## UDP-glucuronosyltransferase 1A7 (Ugt1a7), Rattus norvegicus

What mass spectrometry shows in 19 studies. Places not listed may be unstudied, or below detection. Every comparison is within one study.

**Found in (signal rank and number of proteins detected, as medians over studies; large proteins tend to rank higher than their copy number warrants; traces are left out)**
NR8383 cells | no. 250 of 6000 (1 study)
C6 cells | no. 720 of 1300 (1 study)
primary hepatocytes | no. 1100 of 2200 (1 study)
testis | no. 1300 of 2900 (2 studies, 1300 to 1400)
bone marrow mesenchymal stromal cells | no. 2400 of 7300 (1 study)
INS-1E cells | no. 3100 of 10000 (1 study)
liver | no. 1800 of 3400 (6 studies, 840 to 2300)
kidney | no. 3000 of 7600 (2 studies, 2900 to 3000)
spleen | no. 1800 of 2600 (1 study)
kidney tubules | no. 2800 of 5900 (1 study)
glomerulus | no. 3300 of 6200 (1 study)

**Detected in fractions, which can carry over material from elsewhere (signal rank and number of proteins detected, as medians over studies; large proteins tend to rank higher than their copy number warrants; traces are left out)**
liver, microsomes | no. 230 of 5400 (1 study)
INS-1E cells, membranes | no. 1600 of 9300 (1 study)

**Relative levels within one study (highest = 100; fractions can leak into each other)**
microvascular fragment spheroids 100, tumor cell spheroids 30, angiotumoroids 30
fractions of INS-1E cells: membranes 100, whole 41, nucleus 20

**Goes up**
hippocampus of young (1.5-month-old) male rats; NHE6 knockout vs wild type: 2.4x (n=7)
rat INS-1E insulinoma cells; thapsigargin 200 nM (24 h) vs untreated: 2.3x (n=2)
primary cells from DMBA-induced mammary tumours of female Wistar rats, expanded in culture; 3D spheroid culture vs 2D monolayer culture: 2.2x (n=5)

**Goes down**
angiotumoroids of primary rat breast tumor cells co-cultured with adipose-derived microvascular fragments in low-attachment culture vs spheroids of rat adipose-derived microvascular fragments grown in low-attachment culture; angiotumoroid (tumor cells plus microvascular fragments) vs microvascular fragment spheroid: 3.1x (n=4)

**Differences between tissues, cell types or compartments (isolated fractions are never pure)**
Rattus norvegicus INS-1E cells; membrane fraction vs total lysate: 1.9x higher (n=3)
Rattus norvegicus INS-1E cells; nucleus vs total lysate: 2.1x lower (n=3)
Rattus norvegicus; testis vs liver, both fresh frozen: 3.2x higher (n=4)